**Mouse embryonic stem cell proteins captured by a Trincr1 lncRNA fragment versus a control RNA fragment**

Trincr1 is a long noncoding RNA in mouse embryonic stem cells that is exported to the cytoplasm and dampens FGF/ERK signalling, which helps the cells self-renew. To find the proteins it binds, the fragment T3 was transcribed in vitro, coupled to agarose beads and incubated with stem cell lysate. Proteins captured by T3 were compared with those captured by T5, a second in vitro transcribed fragment used as the control bait.

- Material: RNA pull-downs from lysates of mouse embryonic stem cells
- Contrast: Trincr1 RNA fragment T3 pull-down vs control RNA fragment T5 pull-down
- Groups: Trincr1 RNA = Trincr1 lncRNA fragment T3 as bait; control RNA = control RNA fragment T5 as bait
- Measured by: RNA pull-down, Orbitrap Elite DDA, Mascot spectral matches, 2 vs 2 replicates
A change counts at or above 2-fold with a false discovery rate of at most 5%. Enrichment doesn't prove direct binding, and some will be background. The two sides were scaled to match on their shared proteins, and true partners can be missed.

Of 291 proteins compared, 1 was enriched.

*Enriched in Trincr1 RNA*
- Trim71  82-fold

TRIM71 (also called LIN-41) is enriched on the Trincr1 fragment. It is a stem-cell-enriched E3 ubiquitin ligase whose C-terminal NHL domain binds RNA. The preference of TRIM71 for this fragment is consistent with a direct RNA-protein interaction, but a bead pull-down from lysate cannot by itself show where in the cell the two meet.